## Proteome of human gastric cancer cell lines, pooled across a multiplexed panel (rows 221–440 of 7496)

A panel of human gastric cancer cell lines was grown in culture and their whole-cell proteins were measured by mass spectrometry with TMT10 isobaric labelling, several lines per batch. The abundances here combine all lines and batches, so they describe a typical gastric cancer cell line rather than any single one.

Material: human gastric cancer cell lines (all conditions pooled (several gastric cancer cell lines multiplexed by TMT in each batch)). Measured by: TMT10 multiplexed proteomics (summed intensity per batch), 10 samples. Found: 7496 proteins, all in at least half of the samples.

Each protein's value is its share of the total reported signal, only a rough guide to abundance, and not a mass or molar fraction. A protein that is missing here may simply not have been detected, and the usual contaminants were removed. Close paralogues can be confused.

rank	gene_name	accession	description	abundance (ppm)
221	S100A10	P60903	Protein S100-A10	740
222	CTNNA1	P35221	Catenin alpha-1	740
223	RPS12	P25398	Small ribosomal subunit protein eS12	740
224	ILF2	Q12905	Interleukin enhancer-binding factor 2	740
225	PGAM1	P18669	Phosphoglycerate mutase 1	740
226	ALDH1A1	P00352	Aldehyde dehydrogenase 1A1	740
227	EEF1B2	P24534	Elongation factor 1-beta	730
228	KRAS	P01116	GTPase KRas	730
229	PARK7	Q99497	Parkinson disease protein 7	730
230	BCAT1	P54687	Branched-chain-amino-acid aminotransferase, cytosolic	720
231	PRKCSH	P14314	Glucosidase 2 subunit beta	720
232	GCN1	Q92616	Stalled ribosome sensor GCN1	720
233	KPNB1	Q14974	Importin subunit beta-1	720
234	SND1	Q7KZF4	Staphylococcal nuclease domain-containing protein 1	710
235	ACLY	P53396	ATP-citrate synthase	700
236	MTHFD1	P11586	C-1-tetrahydrofolate synthase, cytoplasmic	700
237	MIF	P14174	Macrophage migration inhibitory factor	700
238	RPS18	P62269	Small ribosomal subunit protein uS13	700
239	PSME4	Q14997	Proteasome activator complex subunit 4	700
240	PRPF8	Q6P2Q9	Pre-mRNA-processing-splicing factor 8	690
241	MACROH2A1	O75367	Core histone macro-H2A.1	690
242	TRAP1	Q12931	Heat shock protein 75 kDa, mitochondrial	680
243	ANXA5	P08758	Annexin A5	680
244	C1QBP	Q07021	Complement component 1 Q subcomponent-binding protein, mitochondrial	680
245	GDI2	P50395	Rab GDP dissociation inhibitor beta	670
246	DDX3X	O00571	ATP-dependent RNA helicase DDX3X	670
247	FUBP1	Q96AE4	Far upstream element-binding protein 1	670
248	SRSF1	Q07955	Serine/arginine-rich splicing factor 1	670
249	SLC3A2	P08195	Amino acid transporter heavy chain SLC3A2	670
250	RPS7	P62081	Small ribosomal subunit protein eS7	670
251	ANP32A	P39687	Acidic leucine-rich nuclear phosphoprotein 32 family member A	660
252	JUP	P14923	Junction plakoglobin	650
253	LRRC59	Q96AG4	Leucine-rich repeat-containing protein 59	640
254	GLUD1	P00367	Glutamate dehydrogenase 1, mitochondrial	630
255	HMGN2	P05204	Non-histone chromosomal protein HMG-17	630
256	SOD1	P00441	Superoxide dismutase [Cu-Zn]	630
257	SFN	P31947	14-3-3 protein sigma	630
258	RPS14	P62263	Small ribosomal subunit protein uS11	630
259	PRDX6	P30041	Peroxiredoxin-6	620
260	RAB11B	Q15907	Ras-related protein Rab-11B	620
261	FBL	P22087	rRNA 2'-O-methyltransferase fibrillarin	620
262	TALDO1	P37837	Transaldolase	610
263	GTF2I	P78347	General transcription factor II-I	610
264	SF3B1	O75533	Splicing factor 3B subunit 1	610
265	DDX17	Q92841	Probable ATP-dependent RNA helicase DDX17	610
266	KTN1	Q86UP2	Kinectin	610
267	RPL35A	P18077	Large ribosomal subunit protein eL33	610
268	TPR	P12270	Nucleoprotein TPR	610
269	TUBA4A	P68366	Tubulin alpha-4A chain	600
270	MAP4	P27816	Microtubule-associated protein 4	600
271	HNRNPUL2	Q1KMD3	Heterogeneous nuclear ribonucleoprotein U-like protein 2	600
272	FUS	P35637	RNA-binding protein FUS	600
273	CAP1	Q01518	Adenylyl cyclase-associated protein 1	600
274	RAB7A	P51149	Ras-related protein Rab-7a	600
275	PRDX2	P32119	Peroxiredoxin-2	590
276	CHD2	O14647	Chromodomain-helicase-DNA-binding protein 2	590
277	RPS17	P08708	Small ribosomal subunit protein eS17	590
278	RPL18	Q07020	Large ribosomal subunit protein eL18	590
279	UQCRC2	P22695	Cytochrome b-c1 complex subunit 2, mitochondrial	590
280	MKI67	P46013	Proliferation marker protein Ki-67	590
281	COPA	P53621	Coatomer subunit alpha	590
282	RPL13A	P40429	Large ribosomal subunit protein uL13	590
283	RPL17	P18621	Large ribosomal subunit protein uL22	590
284	RPL26	P61254	Large ribosomal subunit protein uL24	590
285	RPL11	P62913	Large ribosomal subunit protein uL5	580
286	RPL18A	Q02543	Large ribosomal subunit protein eL20	580
287	SLC25A5	P05141	ADP/ATP translocase 2	580
288	RCN1	Q15293	Reticulocalbin-1	580
289	IDH1	O75874	Isocitrate dehydrogenase [NADP] cytoplasmic	570
290	RPL15	P61313	Large ribosomal subunit protein eL15	570
291	RPL10	P27635	Large ribosomal subunit protein uL16	570
292	SSB	P05455	Lupus La protein	570
293	ACO2	Q99798	Aconitate hydratase, mitochondrial	570
294	RPL9	P32969	Large ribosomal subunit protein uL6	560
295	CSE1L	P55060	Exportin-2	560
296	CALM3/CALM2/CALM1	P0DP25	Calmodulin-3	560
297	RPL27	P61353	Large ribosomal subunit protein eL27	560
298	RTN4	Q9NQC3	Reticulon-4	550
299	SP100	P23497	Nuclear autoantigen Sp-100	550
300	FH	P07954	Fumarate hydratase, mitochondrial	550
301	YBX1	P67809	Y-box-binding protein 1	550
302	COX4I1	P13073	Cytochrome c oxidase subunit 4 isoform 1, mitochondrial	550
303	CTTN	Q14247	Src substrate cortactin	550
304	ACAT1	P24752	Acetyl-CoA acetyltransferase, mitochondrial	540
305	SNRPD2	P62316	Small nuclear ribonucleoprotein Sm D2	540
306	PGD	P52209	6-phosphogluconate dehydrogenase, decarboxylating	540
307	ATIC	P31939	Bifunctional purine biosynthesis protein ATIC	540
308	CKAP4	Q07065	Cytoskeleton-associated protein 4	540
309	SF3B2	Q13435	Splicing factor 3B subunit 2	540
310	SUPT16H	Q9Y5B9	FACT complex subunit SPT16	540
311	EIF4B	P23588	Eukaryotic translation initiation factor 4B	530
312	HDLBP	Q00341	Vigilin	530
313	MVP	Q14764	Major vault protein	530
314	ACADVL	P49748	Very long-chain specific acyl-CoA dehydrogenase, mitochondrial	530
315	LIMA1	Q9UHB6	LIM domain and actin-binding protein 1	530
316	ITGB1	P05556	Integrin beta-1	530
317	RPL23	P62829	Large ribosomal subunit protein uL14	530
318	RPS20	P60866	Small ribosomal subunit protein uS10	520
319	RPL31	P62899	Large ribosomal subunit protein eL31	520
320	RPN2	P04844	Dolichyl-diphosphooligosaccharide--protein glycosyltransferase subunit 2	520
321	PEBP1	P30086	Phosphatidylethanolamine-binding protein 1	520
322	LMNB2	Q03252	Lamin-B2	520
323	PYGB	P11216	Glycogen phosphorylase, brain form	510
324	HADHB	P55084	Trifunctional enzyme subunit beta, mitochondrial	510
325	RPL21	P46778	Large ribosomal subunit protein eL21	510
326	ECHS1	P30084	Enoyl-CoA hydratase, mitochondrial	510
327	RBM14	Q96PK6	RNA-binding protein 14	510
328	SERPINB1	P30740	Leukocyte elastase inhibitor	500
329	TMPO	P42166	Lamina-associated polypeptide 2, isoform alpha	500
330	RSL1D1	O76021	Ribosomal L1 domain-containing protein 1	500
331	RPS10/RPS10P5	P46783	Small ribosomal subunit protein eS10	500
332	HNRNPF	P52597	Heterogeneous nuclear ribonucleoprotein F	500
333	DARS1	P14868	Aspartate--tRNA ligase, cytoplasmic	500
334	UQCRC1	P31930	Cytochrome b-c1 complex subunit 1, mitochondrial	500
335	MDH1	P40925	Malate dehydrogenase, cytoplasmic	490
336	SRSF3	P84103	Serine/arginine-rich splicing factor 3	490
337	RPL27A	P46776	Large ribosomal subunit protein uL15	490
338	VAPA	Q9P0L0	Vesicle-associated membrane protein-associated protein A	490
339	PSAP	P07602	Prosaposin	490
340	RPS15A	P62244	Small ribosomal subunit protein uS8	490
341	NCSTN	Q92542	Nicastrin	490
342	RPL34	P49207	Large ribosomal subunit protein eL34	490
343	CALU	O43852	Calumenin	490
344	SF3B3	Q15393	Splicing factor 3B subunit 3	490
345	RAB10	P61026	Ras-related protein Rab-10	490
346	SRSF7	Q16629	Serine/arginine-rich splicing factor 7	480
347	YWHAB	P31946	14-3-3 protein beta/alpha	480
348	RARS1	P54136	Arginine--tRNA ligase, cytoplasmic	480
349	RPL32	P62910	Large ribosomal subunit protein eL32	480
350	POR	P16435	NADPH--cytochrome P450 reductase	480
351	H1-0	P07305	Histone H1.0	470
352	RPL24	P83731	Large ribosomal subunit protein eL24	470
353	ITGB4	P16144	Integrin beta-4	470
354	MYH14	Q7Z406	Myosin-14	470
355	LGALS4	P56470	Galectin-4	470
356	PDLIM1	O00151	PDZ and LIM domain protein 1	470
357	RPS23	P62266	Small ribosomal subunit protein uS12	470
358	EFTUD2	Q15029	116 kDa U5 small nuclear ribonucleoprotein component	470
359	ATP5PO	P48047	ATP synthase peripheral stalk subunit OSCP, mitochondrial	470
360	KHDRBS1	Q07666	KH domain-containing, RNA-binding, signal transduction-associated protein 1	470
361	HSPA6/HSPA7	P17066	Heat shock 70 kDa protein 6	460
362	KRT20	P35900	Keratin, type I cytoskeletal 20	460
363	MYL6	P60660	Myosin light polypeptide 6	460
364	NOP56	O00567	Nucleolar protein 56	460
365	PSMD2	Q13200	26S proteasome non-ATPase regulatory subunit 2	460
366	CHD4	Q14839	Chromodomain-helicase-DNA-binding protein 4	450
367	YWHAG	P61981	14-3-3 protein gamma	450
368	TCOF1	Q13428	Treacle protein	450
369	EIF2S3/EIF2S3B	P41091	Eukaryotic translation initiation factor 2 subunit 3	450
370	COX5B	P10606	Cytochrome c oxidase subunit 5B, mitochondrial	450
371	YWHAQ	P27348	14-3-3 protein theta	450
372	MYL12A/MYL12B	P19105	Myosin regulatory light chain 12A	450
373	CBX3	Q13185	Chromobox protein homolog 3	450
374	SF3A1	Q15459	Splicing factor 3A subunit 1	450
375	RANBP2	P49792	E3 SUMO-protein ligase RanBP2	450
376	RPL19	P84098	Large ribosomal subunit protein eL19	440
377	PRDX5	P30044	Peroxiredoxin-5, mitochondrial	440
378	HSD17B4	P51659	Peroxisomal multifunctional enzyme type 2	440
379	MCM3	P25205	DNA replication licensing factor MCM3	440
380	IMPDH2	P12268	Inosine-5'-monophosphate dehydrogenase 2	440
381	AKR1C3	P42330	Aldo-keto reductase family 1 member C3	440
382	ERH	P84090	Enhancer of rudimentary homolog	440
383	EIF2S1	P05198	Eukaryotic translation initiation factor 2 subunit 1	440
384	ARHGDIA	P52565	Rho GDP-dissociation inhibitor 1	440
385	HSD17B10	Q99714	3-hydroxyacyl-CoA dehydrogenase type-2	440
386	CTNND1	O60716	Catenin delta-1	430
387	THRAP3	Q9Y2W1	Thyroid hormone receptor-associated protein 3	430
388	HDGF	P51858	Hepatoma-derived growth factor	430
389	TMSB4X	P62328	Thymosin beta-4	430
390	IARS1	P41252	Isoleucine--tRNA ligase, cytoplasmic	430
391	FSCN1	Q16658	Fascin	430
392	DLD	P09622	Dihydrolipoyl dehydrogenase, mitochondrial	430
393	DHX15	O43143	ATP-dependent RNA helicase DHX15	430
394	SMC1A	Q14683	Structural maintenance of chromosomes protein 1A	430
395	ALDH18A1	P54886	Delta-1-pyrroline-5-carboxylate synthase	430
396	PRPF19	Q9UMS4	Pre-mRNA-processing factor 19	430
397	ETFB	P38117	Electron transfer flavoprotein subunit beta	430
398	MCM4	P33991	DNA replication licensing factor MCM4	430
399	RPLP1	P05386	Large ribosomal subunit protein P1	430
400	PPP1CA	P62136	Serine/threonine-protein phosphatase PP1-alpha catalytic subunit	430
401	AARS1	P49588	Alanine--tRNA ligase, cytoplasmic	430
402	GARS1	P41250	Glycine--tRNA ligase	430
403	TPM3	P06753	Tropomyosin alpha-3 chain	420
404	MCM6	Q14566	DNA replication licensing factor MCM6	420
405	PCBP1	Q15365	Poly(rC)-binding protein 1	420
406	AP2B1	P63010	AP-2 complex subunit beta	420
407	CAND1	Q86VP6	Cullin-associated NEDD8-dissociated protein 1	420
408	AK2	P54819	Adenylate kinase 2, mitochondrial	420
409	ERP29	P30040	Endoplasmic reticulum resident protein 29	410
410	FKBP4	Q02790	Peptidyl-prolyl cis-trans isomerase FKBP4	410
411	G3BP1	Q13283	Ras GTPase-activating protein-binding protein 1	410
412	DDX18	Q9NVP1	ATP-dependent RNA helicase DDX18	400
413	SNRNP70	P08621	U1 small nuclear ribonucleoprotein 70 kDa	400
414	RPL29	P47914	Large ribosomal subunit protein eL29	400
415	KARS1	Q15046	Lysine--tRNA ligase	400
416	BANF1	O75531	Barrier-to-autointegration factor	400
417	RPL35	P42766	Large ribosomal subunit protein uL29	400
418	ADAR	P55265	Double-stranded RNA-specific adenosine deaminase	400
419	PDCD6IP	Q8WUM4	Programmed cell death 6-interacting protein	400
420	DDB1	Q16531	DNA damage-binding protein 1	400
421	NASP	P49321	Nuclear autoantigenic sperm protein	400
422	EPCAM	P16422	Epithelial cell adhesion molecule	400
423	GART	P22102	Trifunctional purine biosynthetic protein adenosine-3	400
424	HNRNPA0	Q13151	Heterogeneous nuclear ribonucleoprotein A0	390
425	AKR1B10	O60218	Aldo-keto reductase family 1 member B10	390
426	XPO1	O14980	Exportin-1	390
427	TOMM70	O94826	Mitochondrial import receptor subunit TOM70	390
428	SAFB	Q15424	Scaffold attachment factor B1	390
429	MCM7	P33993	DNA replication licensing factor MCM7	390
430	IDH2	P48735	Isocitrate dehydrogenase [NADP], mitochondrial	390
431	MCM5	P33992	DNA replication licensing factor MCM5	390
432	LGALS3BP	Q08380	Galectin-3-binding protein	390
433	SRRM2	Q9UQ35	Serine/arginine repetitive matrix protein 2	390
434	H1-3	P16402	Histone H1.3	390
435	SNRPA	P09012	U1 small nuclear ribonucleoprotein A	380
436	SMC3	Q9UQE7	Structural maintenance of chromosomes protein 3	380
437	ACAA2	P42765	3-ketoacyl-CoA thiolase, mitochondrial	380
438	HNRNPDL	O14979	Heterogeneous nuclear ribonucleoprotein D-like	380
439	GFPT1	Q06210	Glutamine--fructose-6-phosphate aminotransferase [isomerizing] 1	380
440	LBR	Q14739	Delta(14)-sterol reductase LBR	380